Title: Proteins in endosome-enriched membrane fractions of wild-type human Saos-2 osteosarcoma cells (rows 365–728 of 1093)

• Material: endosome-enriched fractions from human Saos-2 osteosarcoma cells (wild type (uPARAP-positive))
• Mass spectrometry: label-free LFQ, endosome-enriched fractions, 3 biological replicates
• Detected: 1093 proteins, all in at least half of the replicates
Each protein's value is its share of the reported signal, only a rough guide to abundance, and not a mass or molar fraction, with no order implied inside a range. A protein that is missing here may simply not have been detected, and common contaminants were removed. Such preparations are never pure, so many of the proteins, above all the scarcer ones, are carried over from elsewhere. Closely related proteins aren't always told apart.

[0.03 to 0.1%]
Gene	Name	Annotated in
Acox1	Peroxisomal acyl-coenzyme A oxidase 1	peroxisome
Alcam	CD166 antigen	cell membrane and cell projection
Arf6	ADP-ribosylation factor 6	cytoplasm and cytosol
Arhgdia	Rho GDP-dissociation inhibitor 1	cytoplasm
Atl3	Atlastin-3	endoplasmic reticulum
Capza1	F-actin-capping protein subunit alpha-1	cytoplasm and cytoskeleton
Cnp	2',3'-cyclic-nucleotide 3'-phosphodiesterase	membrane and melanosome
Colgalt1	Procollagen galactosyltransferase 1	endoplasmic reticulum
Comt	Catechol O-methyltransferase	cytoplasm and cell membrane
Cs	Citrate synthase, mitochondrial	mitochondrion
Csnk2a1	Casein kinase II subunit alpha	nucleus
Cyfip1	Cytoplasmic FMR1-interacting protein 1	cytoplasm and perinuclear region
Faf2	FAS-associated factor 2	cytoplasm and lipid droplet
Fn1	Fibronectin	secreted and extracellular space
Gng5	Guanine nucleotide-binding protein G(I)/G(S)/G(O) subunit gamma-5	cell membrane
Gns	N-acetylglucosamine-6-sulfatase	lysosome
H3c2	Histone H3.2	nucleus and chromosome
Hacd3	Very-long-chain (3R)-3-hydroxyacyl-CoA dehydratase 3	endoplasmic reticulum
Hadha	Trifunctional enzyme subunit alpha, mitochondrial	mitochondrion
Hnrnpk	Heterogeneous nuclear ribonucleoprotein K	cytoplasm and nucleus
Ist1	IST1 homolog	cytoplasmic vesicle and cytoplasm
Lrrc8d	Volume-regulated anion channel subunit LRRC8D	cell membrane and endoplasmic reticulum
Magt1	Dolichyl-diphosphooligosaccharide--protein glycosyltransferase subunit MAGT1	cell membrane and endoplasmic reticulum
Mtch2	Mitochondrial carrier homolog 2	mitochondrion
Mydgf	Myeloid-derived growth factor	secreted and endoplasmic reticulum
Myo6	Unconventional myosin-VI	Golgi and nucleus
Npm1	Nucleophosmin	nucleus and nucleolus
Ntm	Neurotrimin	cell membrane
Rab13	Ras-related protein Rab-13	cell membrane and cytoplasmic vesicle membrane
Rack1	Small ribosomal subunit protein RACK1	cell membrane and cytoplasm
Rpl30	Large ribosomal subunit protein eL30	cytoplasm
Rpl5	Large ribosomal subunit protein uL18	cytoplasm and nucleus
Rpl8	Large ribosomal subunit protein uL2	cytoplasm
Rps13	Small ribosomal subunit protein uS15	cytoplasm and nucleus
Rps8	Small ribosomal subunit protein eS8	cytoplasm and membrane
Sacm1l	Phosphatidylinositol-3-phosphatase SAC1	endoplasmic reticulum and Golgi
Samm50	Sorting and assembly machinery component 50 homolog	mitochondrion and cytoplasm
Slc12a2	Solute carrier family 12 member 2	basolateral cell membrane
Thy1	Thy-1 membrane glycoprotein	cell membrane
Tmem30a	Cell cycle control protein 50A	membrane and cell membrane
Tufm	Elongation factor Tu, mitochondrial	mitochondrion

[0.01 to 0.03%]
Gene name	Description	Annotated in
Abce1	ATP-binding cassette sub-family E member 1	cytoplasm and mitochondrion
Acly	ATP-citrate synthase	cytoplasm and cytosol
Acp2	Lysosomal acid phosphatase	lysosome
Acsl4	Long-chain-fatty-acid--CoA ligase 4	mitochondrion and peroxisome
Actn2	Alpha-actinin-2	cytoplasm and myofibril
Ak2	Adenylate kinase 2, mitochondrial	mitochondrion
Aldh18a1	Delta-1-pyrroline-5-carboxylate synthase	mitochondrion
Aldh1b1	Aldehyde dehydrogenase X, mitochondrial	mitochondrion
Antxr1	Anthrax toxin receptor 1	cell membrane and cell projection
App	Amyloid-beta precursor protein	cell membrane and membrane
Aqp1	Aquaporin-1	cell membrane
Atic	Bifunctional purine biosynthesis protein ATIC	cytoplasm and cytosol
Atp11c	Phospholipid-transporting ATPase 11C	cell membrane and endoplasmic reticulum
Atp1b3	Sodium/potassium-transporting ATPase subunit beta-3	apical cell membrane and basolateral cell membrane
Atp2a1	Sarcoplasmic/endoplasmic reticulum calcium ATPase 1	endoplasmic reticulum and sarcoplasmic reticulum membrane
Atp5f1c	ATP synthase F(1) complex subunit gamma, mitochondrial	mitochondrion
Atp5pb	ATP synthase peripheral stalk subunit b, mitochondrial	mitochondrion
Atp6ap2	Renin receptor	endoplasmic reticulum and lysosome
Atp6v1b2	V-type proton ATPase subunit B, brain isoform	apical cell membrane and melanosome
Axl	Tyrosine-protein kinase receptor UFO	cell membrane
B4galt1	Beta-1,4-galactosyltransferase 1	Golgi and cell membrane
Bag2	BAG family molecular chaperone regulator 2	
Baiap2	BAR/IMD domain-containing adapter protein 2	cytoplasm and membrane
Bpnt2	Golgi-resident adenosine 3',5'-bisphosphate 3'-phosphatase	Golgi
C1galt1c1	C1GALT1-specific chaperone 1	membrane
Cct5	T-complex protein 1 subunit epsilon	cytoplasm and cytoskeleton
Cers2	Ceramide synthase 2	endoplasmic reticulum
Chchd3	MICOS complex subunit Mic19	mitochondrion and cytoplasm
Chmp1a	Charged multivesicular body protein 1a	cytoplasm and endosome membrane
Chmp3	Charged multivesicular body protein 3	cytoplasm and cytosol
Ckb	Creatine kinase B-type	cytoplasm and cytosol
Clcn3	H(+)/Cl(-) exchange transporter 3	cytoplasmic vesicle and secretory vesicle membrane
Clic1	Chloride intracellular channel protein 1	nucleus and cytoplasm
Clic4	Chloride intracellular channel protein 4	cytoplasm and cytoskeleton
Clptm1l	Lipid scramblase CLPTM1L	endoplasmic reticulum
Cnpy2	Protein canopy homolog 2	endoplasmic reticulum
Col1a2	Collagen alpha-2(I) chain	secreted and extracellular space
Col2a1	Collagen alpha-1(II) chain	secreted and extracellular space
Copa	Coatomer subunit alpha	cytoplasm and Golgi
Copg1	Coatomer subunit gamma-1	cytoplasm and cytosol
Cox5b	Cytochrome c oxidase subunit 5B, mitochondrial	mitochondrion
Cox6c	Cytochrome c oxidase subunit 6C	mitochondrion
Cpd	Carboxypeptidase D	cell membrane
Cse1l	Exportin-2	cytoplasm and nucleus
Cul3	Cullin-3	nucleus and Golgi
Cyb5r1	NADH-cytochrome b5 reductase 1	membrane
Cyp51a1	Lanosterol 14-alpha demethylase	endoplasmic reticulum and microsome membrane
Cyrib	CYFIP-related Rac1 interactor B	membrane and mitochondrion
D1Pas1/Ddx3x/Ddx3y	Putative ATP-dependent RNA helicase Pl10	
Dbn1	Drebrin	cytoplasm and cell projection
Dhcr7	7-dehydrocholesterol reductase	endoplasmic reticulum
Dipk2a	Divergent protein kinase domain 2A	Golgi and cytoplasmic vesicle
Dld	Dihydrolipoyl dehydrogenase, mitochondrial	mitochondrion and nucleus
Dlg1	Disks large homolog 1	cell membrane and basolateral cell membrane
Dlst	Dihydrolipoyllysine-residue succinyltransferase component of 2-oxoglutarate dehydrogenase complex, mitochondrial	mitochondrion and nucleus
Dnaja1	DnaJ homolog subfamily A member 1	membrane and cytoplasm
Dock10	Dedicator of cytokinesis protein 10	nucleus and cytoplasm
Dynll1	Dynein light chain 1, cytoplasmic	cytoplasm and cytoskeleton
Efr3a	Protein EFR3 homolog A	cell membrane and cytoplasm
Egfr	Epidermal growth factor receptor	cell membrane and endoplasmic reticulum
Ehd1	EH domain-containing protein 1	recycling endosome membrane and early endosome membrane
Eif2s3x	Eukaryotic translation initiation factor 2 subunit 3, X-linked	cytoplasm and cytosol
Eif4a2	Eukaryotic initiation factor 4A-II	
Eif5a/Eif5a2	Eukaryotic translation initiation factor 5A-1	cytoplasm and nucleus
Elovl5	Very long chain fatty acid elongase 5	endoplasmic reticulum and cell projection
Emc2	ER membrane protein complex subunit 2	endoplasmic reticulum
Emc7	Endoplasmic reticulum membrane protein complex subunit 7	endoplasmic reticulum
Enpp4	Bis(5'-adenosyl)-triphosphatase enpp4	cell membrane
Erlin2	Erlin-2	endoplasmic reticulum
Fkbp10	Peptidyl-prolyl cis-trans isomerase FKBP10	endoplasmic reticulum
Fmnl3	Formin-like protein 3	cytoplasm and cell membrane
Fscn1	Fascin	cytoplasm and cytosol
Fth1	Ferritin heavy chain	cytoplasm and cytoplasmic vesicle
G6pdx	Glucose-6-phosphate 1-dehydrogenase X	cytoplasm and cytosol
Galnt1	Polypeptide N-acetylgalactosaminyltransferase 1	Golgi and secreted
Galnt7	N-acetylgalactosaminyltransferase 7	Golgi
Gdi2	Rab GDP dissociation inhibitor beta	cytoplasm and membrane
Glipr2	Golgi-associated plant pathogenesis-related protein 1	Golgi
Glud1	Glutamate dehydrogenase 1, mitochondrial	mitochondrion and endoplasmic reticulum
Gng12	Guanine nucleotide-binding protein G(I)/G(S)/G(O) subunit gamma-12	cell membrane
Gng2	Guanine nucleotide-binding protein G(I)/G(S)/G(O) subunit gamma-2	cell membrane
Golga7	Golgin subfamily A member 7	Golgi
Golt1b	Vesicle transport protein GOT1B	Golgi
Got2	Aspartate aminotransferase, mitochondrial	mitochondrion and cell membrane
Gpc1	Glypican-1	cell membrane and endosome
Grb2	Growth factor receptor-bound protein 2	nucleus and cytoplasm
Gsn	Gelsolin	cytoplasm and cytoskeleton
H2ac20/Hist2h2aa1	Histone H2A type 2-C	nucleus and chromosome
Hadhb	Trifunctional enzyme subunit beta, mitochondrial	mitochondrion and endoplasmic reticulum
Hapln1	Hyaluronan and proteoglycan link protein 1	secreted and extracellular space
Hexb	Beta-hexosaminidase subunit beta	lysosome and cytoplasmic vesicle
Hk1	Hexokinase-1	mitochondrion and cytoplasm
Hnrnpa1	Heterogeneous nuclear ribonucleoprotein A1	nucleus and cytoplasm
Hnrnpa2b1	Heterogeneous nuclear ribonucleoproteins A2/B1	nucleus and nucleoplasm
Hnrnph1/Hnrnph2	Heterogeneous nuclear ribonucleoprotein H	nucleus and nucleoplasm
Hnrnpul1	Heterogeneous nuclear ribonucleoprotein U-like protein 1	nucleus
Hpcal1	Hippocalcin-like protein 1	membrane
Hsd17b10	3-hydroxyacyl-CoA dehydrogenase type-2	mitochondrion
Hspa4	Heat shock 70 kDa protein 4	cytoplasm
Hsph1	Heat shock protein 105 kDa	cytoplasm and nucleus
Idh2	Isocitrate dehydrogenase [NADP], mitochondrial	mitochondrion
Igf2r	Cation-independent mannose-6-phosphate receptor	Golgi and endosome membrane
Ipo5	Importin-5	cytoplasm and nucleus
Ipo7	Importin-7	cytoplasm and nucleus
Itfg1	T-cell immunomodulatory protein	secreted and membrane
Itga1	Integrin alpha-1	membrane
Itga11	Integrin alpha-11	membrane
Itga4	Integrin alpha-4	membrane
Itgb3	Integrin beta-3	cell membrane and cell projection
Jak1	Tyrosine-protein kinase JAK1	endomembrane system
Kiaa2013	Uncharacterized protein KIAA2013	membrane
Kif5b	Kinesin-1 heavy chain	cytoplasm and cytoskeleton
Kirrel1	Kin of IRRE-like protein 1	cell membrane
Lamp1	Lysosome-associated membrane glycoprotein 1	lysosome and endosome membrane
Lap3	Cytosol aminopeptidase	cytoplasm
Letm1	Mitochondrial proton/calcium exchanger protein	mitochondrion
Lgals1	Galectin-1	secreted and extracellular space
Lman2l	VIP36-like protein	endoplasmic reticulum and Golgi
Lmnb1	Lamin-B1	nucleus
Lrpprc	Leucine-rich PPR motif-containing protein, mitochondrial	mitochondrion and nucleus
Lrrc8c	Volume-regulated anion channel subunit LRRC8C	cell membrane and endoplasmic reticulum
Lrrc8e	Volume-regulated anion channel subunit LRRC8E	cell membrane and endoplasmic reticulum
Lss	Lanosterol synthase	endoplasmic reticulum
Man2a1	Alpha-mannosidase 2	Golgi
Manf	Mesencephalic astrocyte-derived neurotrophic factor	secreted and endoplasmic reticulum
Mlec	Malectin	endoplasmic reticulum
Myadm	Myeloid-associated differentiation marker	membrane
Myl9	Myosin regulatory light polypeptide 9	cytoplasm and cytoskeleton
Myo1e	Unconventional myosin-Ie	cytoplasm and cell junction
Nckap1	Nck-associated protein 1	cell membrane and cell projection
Ncl	Nucleolin	nucleus and nucleolus
Ncln	BOS complex subunit NCLN	endoplasmic reticulum
Ndufs3	NADH dehydrogenase [ubiquinone] iron-sulfur protein 3, mitochondrial	mitochondrion
Ndufv1	NADH dehydrogenase [ubiquinone] flavoprotein 1, mitochondrial	mitochondrion
Nherf2	Na(+)/H(+) exchange regulatory cofactor NHE-RF2	endomembrane system and nucleus
Niban2	Protein Niban 2	cytoplasm and cytosol
Npepps	Puromycin-sensitive aminopeptidase	cytoplasm and cytosol
Ociad1	OCIA domain-containing protein 1	endosome
Ogdh	2-oxoglutarate dehydrogenase complex component E1	mitochondrion and nucleus
Ola1	Obg-like ATPase 1	cytoplasm and nucleus
P3h1	Prolyl 3-hydroxylase 1	endoplasmic reticulum and secreted
Pabpc1	Polyadenylate-binding protein 1	cytoplasm and stress granule
Panx1	Pannexin-1	cell membrane and endoplasmic reticulum
Park7	Parkinson disease protein 7 homolog	cell membrane and cytoplasm
Pcbp1	Poly(rC)-binding protein 1	nucleus and cytoplasm
Pcbp2/Pcbp3	Poly(rC)-binding protein 2	nucleus and cytoplasm
Pcmt1	Protein-L-isoaspartate(D-aspartate) O-methyltransferase	cytoplasm and cytosol
Pcyox1	Prenylcysteine oxidase 1	lysosome
Pfn1	Profilin-1	cytoplasm and cytoskeleton
Pfn2	Profilin-2	cytoplasm and cytoskeleton
Pgam5	Serine/threonine-protein phosphatase PGAM5, mitochondrial	mitochondrion
Pi4k2a	Phosphatidylinositol 4-kinase type 2-alpha	Golgi and membrane raft
Piezo1	Piezo-type mechanosensitive ion channel component 1	endoplasmic reticulum and cell membrane
Pigk	GPI-anchor transamidase	endoplasmic reticulum
Pigs	GPI-anchor transamidase component PIGS	endoplasmic reticulum
Pip4p1	Type 1 phosphatidylinositol 4,5-bisphosphate 4-phosphatase	late endosome membrane and lysosome
Plec	Plectin	cytoplasm and cytoskeleton
Plpp3	Phospholipid phosphatase 3	cell membrane and basolateral cell membrane
Plxnb2	Plexin-B2	cell membrane
Pofut2	GDP-fucose protein O-fucosyltransferase 2	endoplasmic reticulum and Golgi
Por	NADPH--cytochrome P450 reductase	endoplasmic reticulum
Ppp1cc	Serine/threonine-protein phosphatase PP1-gamma catalytic subunit	cytoplasm and nucleus
Prkaca/Prkacb	cAMP-dependent protein kinase catalytic subunit alpha	cytoplasm and cell membrane
Prkar1a	cAMP-dependent protein kinase type I-alpha regulatory subunit	cell membrane
Prkar2a	cAMP-dependent protein kinase type II-alpha regulatory subunit	cytoplasm and cell membrane
Prmt1	Protein arginine N-methyltransferase 1	nucleus and nucleoplasm
Psma2	Proteasome subunit alpha type-2	cytoplasm and nucleus
Psma3	Proteasome subunit alpha type-3	cytoplasm and nucleus
Psma4	Proteasome subunit alpha type-4	cytoplasm and nucleus
Psma5	Proteasome subunit alpha type-5	cytoplasm and nucleus
Psma6	Proteasome subunit alpha type-6	cytoplasm and nucleus
Psma7/Psma8	Proteasome subunit alpha type-7	cytoplasm and nucleus
Psmb2	Proteasome subunit beta type-2	cytoplasm and nucleus
Psmb3	Proteasome subunit beta type-3	cytoplasm and nucleus
Psmb5	Proteasome subunit beta type-5	cytoplasm and nucleus
Psme2	Proteasome activator complex subunit 2	
Ptgfrn	Prostaglandin F2 receptor negative regulator	endoplasmic reticulum and Golgi
Ptk7	Inactive tyrosine-protein kinase 7	membrane and cell junction
Rab31	Ras-related protein Rab-31	early endosome and Golgi
Rap1a	Ras-related protein Rap-1A	cell membrane and cell junction
Rap2a	Ras-related protein Rap-2a	midbody and cell projection
Rap2c	Ras-related protein Rap-2c	cytoplasm and recycling endosome membrane
Rcn1	Reticulocalbin-1	endoplasmic reticulum
Rer1	Protein RER1	Golgi
Rhog	Rho-related GTP-binding protein RhoG	cell membrane
Rp2	Protein XRP2	cell membrane and cell projection
Rpl11	Large ribosomal subunit protein uL5	nucleus and nucleolus
Rpl14	Large ribosomal subunit protein eL14	cytoplasm
Rpl15	Large ribosomal subunit protein eL15	cytoplasm
Rpl18a	Large ribosomal subunit protein eL20	cytoplasm
Rpl23a	Large ribosomal subunit protein uL23	cytoplasm and nucleus
Rpl28	Large ribosomal subunit protein eL28	cytoplasm
Rpl35a	Large ribosomal subunit protein eL33	cytoplasm
Rpl6	Large ribosomal subunit protein eL6	cytoplasm and cytosol
Rpl7	Large ribosomal subunit protein uL30	cytoplasm
Rpl9	Large ribosomal subunit protein uL6	cytoplasm
Rplp2	Large ribosomal subunit protein P2	
Rps11	Small ribosomal subunit protein uS17	cytoplasm and nucleus
Rps12	Small ribosomal subunit protein eS12	nucleus and nucleolus
Rps15a	Small ribosomal subunit protein uS8	cytoplasm and nucleus
Rps16	Small ribosomal subunit protein uS9	cytoplasm and nucleus
Rps17	Small ribosomal subunit protein eS17	cytoplasm and nucleus
Rps18	Small ribosomal subunit protein uS13	cytoplasm
Rps19	Small ribosomal subunit protein eS19	cytoplasm and nucleus
Rps2	Small ribosomal subunit protein uS5	cytoplasm and nucleus
Rps20	Small ribosomal subunit protein uS10	cytoplasm
Rps25	Small ribosomal subunit protein eS25	cytoplasm
Rps4x	Small ribosomal subunit protein eS4	cytoplasm and nucleus
Rps5	Small ribosomal subunit protein uS7	cytoplasm and nucleus
Rps7	Small ribosomal subunit protein eS7	cytoplasm and cytoskeleton
Rps9	Small ribosomal subunit protein uS4	cytoplasm and nucleus
Scamp1	Secretory carrier-associated membrane protein 1	Golgi and recycling endosome membrane
Sdf4	45 kDa calcium-binding protein	Golgi
Sdha	Succinate dehydrogenase [ubiquinone] flavoprotein subunit, mitochondrial	mitochondrion
Sec23a	Protein transport protein Sec23A	cytoplasmic vesicle and copii-coated vesicle membrane
Sec61b	Protein transport protein Sec61 subunit beta	endoplasmic reticulum
Septin2	Septin-2	cytoplasm and cytoskeleton
Septin7	Septin-7	cytoplasm and chromosome
Sfpq	Splicing factor, proline- and glutamine-rich	nucleus and cytoplasm
Sgcb	Beta-sarcoglycan	cell membrane and sarcolemma
Sgcd	Delta-sarcoglycan	cell membrane and sarcolemma
Slc12a4	Solute carrier family 12 member 4	cell membrane
Slc12a7	Solute carrier family 12 member 7	cell membrane
Slc16a1	Monocarboxylate transporter 1	cell membrane and basolateral cell membrane
Slc25a1	Tricarboxylate transport protein, mitochondrial	mitochondrion
Slc25a10	Mitochondrial dicarboxylate carrier	mitochondrion
Slc25a12	Electrogenic aspartate/glutamate antiporter SLC25A12, mitochondrial	mitochondrion
Slc25a24	Mitochondrial adenyl nucleotide antiporter SLC25A24	mitochondrion
Snap23	Synaptosomal-associated protein 23	cell membrane and synapse
Snd1	Staphylococcal nuclease domain-containing protein 1	cytoplasm and nucleus
Sntb1	Beta-1-syntrophin	cell membrane and sarcolemma
Sntb2	Beta-2-syntrophin	membrane and cytoplasmic vesicle
Sparc	SPARC	secreted and extracellular space
Sptan1	Spectrin alpha chain, non-erythrocytic 1	cytoplasm and cytoskeleton
Sptbn1	Spectrin beta chain, non-erythrocytic 1	cytoplasm and cytoskeleton
Ssr4	Translocon-associated protein subunit delta	endoplasmic reticulum
Stip1	Stress-induced-phosphoprotein 1	cytoplasm and nucleus
Stoml2	Stomatin-like protein 2, mitochondrial	cell membrane and mitochondrion
Stx7	Syntaxin-7	early endosome membrane
Stx8	Syntaxin-8	membrane
Stxbp1	Syntaxin-binding protein 1	cytoplasm and cytosol
Stxbp3	Syntaxin-binding protein 3	cytoplasm and cytosol
Stxbp6	Syntaxin-binding protein 6	cytoplasm and membrane
Sun2	SUN domain-containing protein 2	nucleus and endosome membrane
Supt16h	FACT complex subunit SPT16	nucleus and chromosome
Syncrip	Heterogeneous nuclear ribonucleoprotein Q	nucleus and nucleoplasm
Taldo1	Transaldolase	nucleus and cytoplasm
Taok1	Serine/threonine-protein kinase TAO1	cytoplasm
Tenm3	Teneurin-3	cell membrane and cell projection
Timp2	Metalloproteinase inhibitor 2	secreted
Tln2	Talin-2	cytoplasm and cell junction
Tm9sf1	Transmembrane 9 superfamily member 1	lysosome and cytoplasmic vesicle
Tm9sf4	Transmembrane 9 superfamily member 4	membrane and Golgi
Tmed4	Transmembrane emp24 domain-containing protein 4	endoplasmic reticulum
Tmed5	Transmembrane emp24 domain-containing protein 5	endoplasmic reticulum and Golgi
Tmem33	Transmembrane protein 33	endoplasmic reticulum and melanosome
Tmx2	Thioredoxin-related transmembrane protein 2	endoplasmic reticulum and mitochondrion
Tmx3	Protein disulfide-isomerase TMX3	endoplasmic reticulum
Tmx4	Thioredoxin-related transmembrane protein 4	nucleus and endoplasmic reticulum
Tnc	Tenascin	secreted and extracellular space
Tomm22	Mitochondrial import receptor subunit TOM22 homolog	mitochondrion
Tpm2	Tropomyosin beta chain	cytoplasm and cytoskeleton
Tpst1	Protein-tyrosine sulfotransferase 1	Golgi
Trap1	Heat shock protein 75 kDa, mitochondrial	mitochondrion
Tspan15	Tetraspanin-15	cell membrane and late endosome membrane
Tuba1c	Tubulin alpha-1C chain	cytoplasm and cytoskeleton
Tuba4a	Tubulin alpha-4A chain	cytoplasm and cytoskeleton
Txndc12	Thioredoxin domain-containing protein 12	endoplasmic reticulum
Uqcrfs1	Cytochrome b-c1 complex subunit Rieske, mitochondrial	mitochondrion
Vamp7	Vesicle-associated membrane protein 7	cytoplasmic vesicle and secretory vesicle membrane
Vangl1	Vang-like protein 1	cell membrane
Vapa	Vesicle-associated membrane protein-associated protein A	endoplasmic reticulum and cell membrane
Vat1	Synaptic vesicle membrane protein VAT-1 homolog	cytoplasm and mitochondrion
Vldlr	Very low-density lipoprotein receptor	membrane and clathrin-coated pit
Vmp1	Vacuole membrane protein 1	endoplasmic reticulum and cell membrane
Vps35	Vacuolar protein sorting-associated protein 35	cytoplasm and membrane
Vsnl1	Visinin-like protein 1	
Yes1	Tyrosine-protein kinase Yes	cell membrane and cytoplasm
Ywhab	14-3-3 protein beta/alpha	cytoplasm and melanosome
Ywhah	14-3-3 protein eta	cytoplasm
Zmpste24	CAAX prenyl protease 1 homolog	endoplasmic reticulum and nucleus

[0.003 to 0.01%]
Gene	Protein name	Annotated in
Abcb6	ATP-binding cassette sub-family B member 6	cell membrane and mitochondrion
Aifm1	Apoptosis-inducing factor 1, mitochondrial	mitochondrion and cytoplasm
Apex1	DNA repair nuclease/redox regulator APEX1	nucleus and nucleolus
Arl1	ADP-ribosylation factor-like protein 1	Golgi and membrane
Arpc1a	Actin-related protein 2/3 complex subunit 1A	cytoplasm and cytoskeleton
Atp13a1	Endoplasmic reticulum transmembrane helix translocase	endoplasmic reticulum
Cavin1	Caveolae-associated protein 1	membrane and caveola
Cisd2	CDGSH iron-sulfur domain-containing protein 2	endoplasmic reticulum and mitochondrion
Eprs1	Bifunctional glutamate/proline--tRNA ligase	cytoplasm and cytosol
Ergic2	Endoplasmic reticulum-Golgi intermediate compartment protein 2	endoplasmic reticulum and Golgi
Ergic3	Endoplasmic reticulum-Golgi intermediate compartment protein 3	endoplasmic reticulum and Golgi
Fis1	Mitochondrial fission 1 protein	mitochondrion and peroxisome
Fkbp2	Peptidyl-prolyl cis-trans isomerase FKBP2	endoplasmic reticulum
Gpaa1	GPI-anchor transamidase component GPAA1	endoplasmic reticulum
Gpr89	Golgi pH regulator	Golgi
Itm2b	Integral membrane protein 2B	Golgi and cell membrane
Mfn2	Mitofusin-2	mitochondrion
Ndufa10	NADH dehydrogenase [ubiquinone] 1 alpha subcomplex subunit 10, mitochondrial	mitochondrion
Ndufs2	NADH dehydrogenase [ubiquinone] iron-sulfur protein 2, mitochondrial	mitochondrion
Nedd4	E3 ubiquitin-protein ligase NEDD4	cytoplasm and nucleus
Nono	Non-POU domain-containing octamer-binding protein	nucleus and nucleolus
Notch2	Neurogenic locus notch homolog protein 2	cell membrane and nucleus
Pdia5	Protein disulfide-isomerase A5	endoplasmic reticulum
Pdlim1	PDZ and LIM domain protein 1	cytoplasm and cytoskeleton
Pex14	Peroxisomal membrane protein PEX14	peroxisome
Pigu	GPI-anchor transamidase component PIGU	endoplasmic reticulum
Prdx6	Peroxiredoxin-6	cytoplasm and lysosome
Prps1	Ribose-phosphate pyrophosphokinase 1	
Psmb1	Proteasome subunit beta type-1	cytoplasm and nucleus
Pygb	Glycogen phosphorylase, brain form	
Rab5b	Ras-related protein Rab-5B	cell membrane and early endosome membrane
Rab8a	Ras-related protein Rab-8A	cell membrane and Golgi
Rpl13a	Large ribosomal subunit protein uL13	cytoplasm
Rpl17	Large ribosomal subunit protein uL22	cytoplasm
Rpl22	Large ribosomal subunit protein eL22	cytoplasm
Rps6	Small ribosomal subunit protein eS6	cytoplasm and nucleus
Septin9	Septin-9	cytoplasm and cytoskeleton
Slc12a5	Solute carrier family 12 member 5	cell membrane and cell projection
Sv2a	Synaptic vesicle glycoprotein 2A	presynapse and cytoplasmic vesicle
Tars1	Threonine--tRNA ligase 1, cytoplasmic	cytoplasm
Tusc3	Dolichyl-diphosphooligosaccharide--protein glycosyltransferase subunit TUSC3	endoplasmic reticulum
Vkorc1l1	Vitamin K epoxide reductase complex subunit 1-like protein 1	endoplasmic reticulum